PA0170 (SiaC family regulatory phosphoprotein domain-containing protein), Pseudomonas aeruginosa

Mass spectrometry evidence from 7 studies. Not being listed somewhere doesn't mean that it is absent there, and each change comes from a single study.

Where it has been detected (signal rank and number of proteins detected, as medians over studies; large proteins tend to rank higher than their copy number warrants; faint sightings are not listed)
  cultured cells — no. 1100 of 3000 (6 studies, 530 to 1900)
  intracellular in epithelial cells (Pseudomonas aeruginosa with Homo sapiens) — no. 2700 of 4200 (1 study)

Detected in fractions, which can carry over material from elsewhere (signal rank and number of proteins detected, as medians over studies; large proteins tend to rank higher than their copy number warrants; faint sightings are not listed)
  cultured cells, soluble fraction — no. 560 of 2200 (1 study)